TMEM115 (Transmembrane protein 115), Sus scrofa

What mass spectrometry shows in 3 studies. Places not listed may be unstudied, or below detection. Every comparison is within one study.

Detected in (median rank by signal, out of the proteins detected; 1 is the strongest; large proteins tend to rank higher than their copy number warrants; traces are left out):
- pancreas — no. 1700 of 6900 (1 study)
- liver — no. 2500 of 5600 (1 study)
- pancreatic ductal organoids — no. 4800 of 8300 (1 study)